Title: OsJ_31672 – Uncharacterized protein in Oryza sativa

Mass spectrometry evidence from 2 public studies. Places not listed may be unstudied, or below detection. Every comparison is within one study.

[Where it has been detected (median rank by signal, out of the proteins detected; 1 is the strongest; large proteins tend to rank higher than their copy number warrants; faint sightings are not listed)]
seed  no. 3300 of 6000 (1 study)
leaf  no. 5100 of 7700 (2 studies, 5000 to 5200)

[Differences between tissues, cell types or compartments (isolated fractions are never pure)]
Oryza sativa; seed vs leaf: 1.6× higher (n=3)